Rrm1 Ribonucleoside-diphosphate reductase, Rattus norvegicus

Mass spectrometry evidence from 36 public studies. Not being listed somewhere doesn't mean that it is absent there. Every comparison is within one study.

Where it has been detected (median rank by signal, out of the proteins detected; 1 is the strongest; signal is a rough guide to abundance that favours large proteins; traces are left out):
thymus; rank 260 of 3800 (1 study)
heart primordium; rank 430 of 7200 (1 study)
primitive heart tube; rank 450 of 7100 (1 study)
astrocytes; rank 540 of 3700 (1 study)
RCS cells; rank 640 of 3400 (1 study)
Sertoli cells; rank 1100 of 4400 (1 study)
R28 cells; rank 1200 of 4200 (1 study)
PC12 cells; rank 1200 of 3700 (2 studies, 430 to 2000)
cardiomyocytes; rank 1300 of 4000 (3 studies, 1100 to 2600)
spermatids; rank 1400 of 4200 (1 study)
cultured neuronal cells; rank 1800 of 6300 (1 study)
INS-1E cells; rank 1900 of 6300 (2 studies, 1500 to 2400)
ovary; rank 1200 of 2400 (1 study)
spermatocytes; rank 1800 of 4300 (1 study)
NR8383 cells; rank 2100 of 6000 (1 study)
INS-1 cells; rank 1900 of 5000 (1 study)
right ventricle; rank 2100 of 5300 (1 study)
left ventricle; rank 2200 of 5400 (1 study)
right atrium; rank 2400 of 5700 (1 study)
left atrium; rank 2500 of 5600 (1 study)
heart; rank 2600 of 6400 (3 studies, 1900 to 2800)
heart left ventricle; rank 2000 of 3600 (2 studies, 1600 to 2400)
neurointermediate lobe of pituitary; rank 2900 of 7400 (2 studies, 2200 to 3500)
liver; rank 2700 of 4600 (3 studies, 1300 to 3800)
spinal cord; rank 3300 of 7100 (1 study)
hippocampus; rank 3700 of 7300 (2 studies, 3500 to 3900)
frontal cortex; rank 3700 of 6700 (1 study)
kidney; rank 4000 of 7600 (2 studies, 3500 to 4500)

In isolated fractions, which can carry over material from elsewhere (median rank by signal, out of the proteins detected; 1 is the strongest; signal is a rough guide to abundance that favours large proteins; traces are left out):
INS-1E cells, cytoplasm; rank 1100 of 6800 (1 study)
L6 myoblasts, membranes; rank 1700 of 6200 (1 study)

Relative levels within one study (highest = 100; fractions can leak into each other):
tumor cell spheroids 100, microvascular fragment spheroids 20
fractions of INS-1E cells: cytoplasm 100, whole 32, nucleus 4, membranes 3

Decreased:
rat INS-1E insulinoma cells; thapsigargin 200 nM (16 h) vs untreated: 1.9x (n=2)
rat INS-1E insulinoma cells; thapsigargin 200 nM (24 h) vs untreated: 2x (n=2)
rat alveolar macrophage NR8383 cells; iE-DAP with CDX vs iE-DAP alone: 2.1x (n=4)
rat RCS chondrosarcoma cells; Torin1 vs untreated, wild type: 1.9x (n=4)
rat RCS chondrosarcoma cells; Torin1 vs untreated, Fam134a knockout: 1.7x (n=4)
rat RCS chondrosarcoma cells; Torin1 vs untreated, Tex264 knockout: 1.6x (n=4)

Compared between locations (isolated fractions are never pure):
Rattus norvegicus; cardiac fibroblasts vs cardiomyocytes: 2.6x lower (n=3)
femoral bone tissue of rats; defect callus with scaffold vs contralateral bone, non-diabetic rats, 21 days: 1.9x lower (n=4)
femoral bone tissue of rats; defect callus with scaffold vs contralateral bone, diabetic rats, 21 days: 2.4x lower (n=4)
Rattus norvegicus INS-1E cells; cytoplasm vs total lysate: 2.5x higher (n=3)
Rattus norvegicus INS-1E cells; membrane fraction vs total lysate: 11x lower (n=3)
Rattus norvegicus INS-1E cells; nucleus vs total lysate: 7.7x lower (n=3)